# RNA binding motif, single stranded interacting protein 2 (Rbms2), Rattus norvegicus

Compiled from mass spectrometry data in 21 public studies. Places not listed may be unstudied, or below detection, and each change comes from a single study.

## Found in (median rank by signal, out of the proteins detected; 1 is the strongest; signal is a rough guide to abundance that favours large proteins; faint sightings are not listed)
- bone marrow mesenchymal stromal cells [#1600 of 7300 (1 study)]
- astrocytes [#1500 of 3700 (1 study)]
- primitive heart tube [#2400 of 7100 (1 study)]
- heart primordium [#2700 of 7200 (1 study)]
- heart left ventricle [#2100 of 3900 (1 study)]
- cardiomyocytes [#2700 of 4700 (2 studies, 1700 to 3700)]
- submandibular gland [#3000 of 4700 (1 study)]
- cultured neuronal cells [#3500 of 6300 (1 study)]
- right atrium [#3400 of 5700 (1 study)]
- heart [#3600 of 6500 (2 studies, 3100 to 4000)]
- atrial cardiomyocytes [#2900 of 4400 (1 study)]
- left ventricle [#3300 of 5400 (1 study)]
- lung [#3300 of 5100 (1 study)]
- NR8383 cells [#3600 of 6000 (1 study)]
- left atrium [#3700 of 5600 (1 study)]
- neurointermediate lobe of pituitary [#4600 of 7400 (2 studies, 4300 to 4800)]
- glomerulus [#4300 of 6200 (1 study)]

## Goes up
- Tbx18 transduction vs GFP transduction, in neonatal rat ventricular myocytes in culture: 1.5x (n=5)

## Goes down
- 3D spheroid culture vs 2D monolayer culture, in primary cells from DMBA-induced mammary tumours of female Wistar rats, expanded in culture: 1.5x (n=5)

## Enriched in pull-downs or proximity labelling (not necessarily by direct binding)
- UV crosslinked vs non-crosslinked, phenylephrine-treated cells, in RNA-interactome-capture pull-downs from cultured neonatal rat cardiomyocytes: 2.8x (n=2)

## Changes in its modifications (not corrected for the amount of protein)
- S41 phosphorylation (Q4QR81): aripiprazole vs untreated, in differentiated rat L6 myotubes: 2x lower (n=4)
- S41 phosphorylation (Q4QR81): hyperosmotic stress vs untreated, in differentiated rat L6 myotubes: 1.6x lower (n=3)
- T38 phosphorylation (Q4QR81): DNP vs untreated, in differentiated rat L6 myotubes: 2.7x lower (n=4)
- T38 phosphorylation (Q4QR81): aripiprazole vs untreated, in differentiated rat L6 myotubes: 2x lower (n=4)